## SLC34A2 (Sodium-dependent phosphate transport protein 2B), Homo sapiens [O95436]

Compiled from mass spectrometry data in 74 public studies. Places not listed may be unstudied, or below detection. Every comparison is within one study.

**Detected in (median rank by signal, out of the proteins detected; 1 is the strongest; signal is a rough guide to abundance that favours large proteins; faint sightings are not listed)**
  OVCAR-3 cells; rank 310 of 4700 (2 studies, 160 to 460)
  ocular surface; rank 230 of 1600 (1 study)
  NIH:OVCAR-3 cells; rank 450 of 4900 (1 study)
  tear fluid; rank 370 of 2700 (6 studies, 300 to 890)
  bronchoalveolar lavage fluid; rank 310 of 1800 (5 studies, 220 to 2100)
  ABC-1 cells; rank 420 of 3300 (1 study)
  RMG-1 cells; rank 540 of 2500 (1 study)
  uterine fluid; rank 590 of 2400 (1 study)
  bronchoalveolar lavage fluid (Homo sapiens with Severe acute respiratory syndrome coronavirus 2); rank 340 of 720 (1 study)
  IGROV1 cells; rank 1200 of 5200 (1 study)
  honeycomb cyst airway; rank 1000 of 3500 (1 study)
  epithelium overlying fibroblastic foci; rank 910 of 2500 (1 study)
  SW1710 cells; rank 990 of 2500 (1 study)
  sputum; rank 850 of 1800 (2 studies, 480 to 1200)
  Ishikawa cells; rank 1500 of 5400 (2 studies, 610 to 2500)
  ovarian tumor; rank 1800 of 7300 (3 studies, 680 to 2400)
  lung alveoli; rank 910 of 1700 (1 study)
  lung; rank 1500 of 4600 (4 studies, 190 to 2300)
  lung tumor; rank 1600 of 5100 (4 studies, 1300 to 1800)
  alveolar type 2 epithelial cells; rank 1200 of 2600 (1 study)
  ovarian carcinoma; rank 1800 of 4400 (1 study)
  small airway; rank 1400 of 2600 (1 study)
  thyroid gland; rank 1800 of 4000 (1 study)
  H441 cells; rank 2600 of 7600 (3 studies, 1000 to 2900)
  MDA-MB-468 cells; rank 2900 of 8800 (2 studies, 1600 to 4300)
  bronchial epithelial cells; rank 2000 of 3700 (1 study)
  nasal epithelium ALI culture; rank 2300 of 4300 (1 study)
  kidney; rank 2800 of 6400 (1 study)
  tonsil; rank 2600 of 5000 (1 study)
  renal proximal tubular epithelial cells; rank 3200 of 7500 (1 study)
  nasal epithelium ALI culture (Homo sapiens with Severe acute respiratory syndrome coronavirus 2); rank 2500 of 4300 (1 study)
  proximal tubular epithelial cells; rank 3000 of 6400 (1 study)
  renal proximal tubular epithelial cells (Homo sapiens with BK polyomavirus); rank 3300 of 7500 (1 study)
  Ewing sarcoma xenograft tumors (Homo sapiens with Mus musculus); rank 2900 of 5600 (1 study)
  OVSAHO cells; rank 2800 of 5000 (1 study)
  Caco-2 cells; rank 3600 of 7400 (1 study)
  Caco-2 cells (Homo sapiens with Severe acute respiratory syndrome coronavirus 2); rank 3700 of 7400 (1 study)
  tumor; rank 3500 of 6200 (1 study)
  low-grade serous ovarian carcinoma cell lines; rank 3300 of 5500 (1 study)
  Huh7 cells; rank 4100 of 7400 (1 study)
  KURAMOCHI cells; rank 3500 of 5100 (1 study)
  Calu-3 cells; rank 4500 of 7400 (1 study)
  Calu-3 cells (Homo sapiens with Severe acute respiratory syndrome coronavirus 2); rank 4600 of 7400 (1 study)
  kidney cortex; rank 4200 of 6200 (1 study)
  kidney tubular epithelial cells; rank 5300 of 9200 (1 study)
  trophectoderm-like cells; rank 5700 of 8600 (1 study)
  LS180 cells; rank 7400 of 11000 (1 study)

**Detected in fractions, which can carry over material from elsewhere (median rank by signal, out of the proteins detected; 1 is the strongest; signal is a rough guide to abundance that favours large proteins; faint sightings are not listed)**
  bronchial epithelial cells, mucus; rank 57 of 4000 (1 study)
  nasal epithelial cells, mucus; rank 83 of 4000 (1 study)
  bronchial epithelial cells, apical secretome; rank 110 of 500 (1 study)
  ascites, extracellular vesicles; rank 200 of 1500 (1 study)
  amniotic fluid, extracellular vesicles; rank 410 of 2600 (2 studies, 230 to 590)
  bronchoalveolar lavage fluid, depleted of abundant proteins; rank 330 of 1700 (1 study)

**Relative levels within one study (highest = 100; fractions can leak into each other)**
  ovary cancer cell lines 100, endometrium cancer cell lines 68, bone cancer cell lines 5, kidney cancer cell lines 3, down to stomach cancer cell lines 2
  HCC1187 cells 100, HCC70 cells 45, HCC1937 cells 15, BT-549 cells 14, down to LCC2 cells 8
  HCC1599 cells 100, MDA-MB-231 cells 32, MDA-MB-468 cells 10, HCC2157 cells 8, down to SUM185PE cells 5
  NIH:OVCAR-3 cells 100, IGROV1 cells 38, OVSAHO cells 11, KURAMOCHI cells 7, down to JHOC-5 cells 4

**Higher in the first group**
  nsp15 H235A EndoU mutant vs wild-type SARS-CoV-2 (72 h), in human stem cell-derived lung alveolar type II epithelial cells: 2.2x (n=3)
  nsp15 K290A EndoU mutant vs wild-type SARS-CoV-2 (72 h), in human stem cell-derived lung alveolar type II epithelial cells: 2.8x (n=3)
  term vs second trimester gestation, in extracellular vesicles isolated from human amniotic fluid: 21x (n=6)
  day 17 of differentiation vs day 0, in human induced pluripotent stem cells differentiated into keratinocytes in culture: 9.2x (n=5)
  basal-out suspension culture vs Matrigel culture, both in differentiation medium for 6 days, in human jejunal enteroids derived from adult stem cells: 35x (n=4)
  apical-out suspension culture vs Matrigel culture, both in differentiation medium for 6 days, in human jejunal enteroids derived from adult stem cells: 6.2x (n=4)
  long-term estrogen deprivation vs parental regular medium, in human MCF7 breast cancer cells: 7.8x (n=3)
  ELX/TEZ/IVA treatment vs baseline before treatment, in sputum of people with cystic fibrosis: 2.3x (n=23)
  recipients 4 weeks after transplantation vs donors before transplantation, in urine of people in living kidney transplantation: 2.2x (n=23)

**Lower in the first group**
  doxycycline-induced EWSR1-FLI1 knockdown vs untreated, in human EW-7 Ewing sarcoma cells with doxycycline-inducible EWSR1-FLI1 shRNA: 2.2x (n=3)
  passage 0 vs day 17 of differentiation, in human induced pluripotent stem cells differentiated into keratinocytes in culture: quantified only in Day 17 (n=5)
  TGF-β for 48 h (samples labelled tgfb_1ug) vs untreated, in primary human kidney proximal tubular epithelial cells (hTECs) expanded in culture: 1.4x (n=3)
  TGF-β for 48 h (samples labelled tgfb_2ug) vs untreated, in primary human kidney proximal tubular epithelial cells (hTECs) expanded in culture: 1.4x (n=3)
  lung adenocarcinoma vs matched adjacent normal lung, in surgically resected lung tissue from lung adenocarcinoma patients: 5.9x (n=22)
  squamous cell carcinoma vs adenocarcinoma, in early-stage non-small cell lung cancer tumours: 3.4x (n=32)
  large cell neuroendocrine carcinoma vs adenocarcinoma, in early-stage non-small cell lung cancer tumours: 2.7x (n=10)
  2% DMSO vs N2B27 medium without DMSO, in human naive pluripotent stem cells differentiated in 2D culture toward trophectoderm: 1.8x

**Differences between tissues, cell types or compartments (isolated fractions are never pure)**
  epithelium overlying fibroblastic foci vs IPF alveoli, in laser-capture microdissected formalin-fixed lung tissue from humans: 1.7x higher (n=11)
  fibroblastic foci vs IPF alveoli, in laser-capture microdissected formalin-fixed lung tissue from humans: 3.9x lower (n=12)
  KURAMOCHI vs NIHOVCAR3 cells, in Homo sapiens: 13x lower (n=6)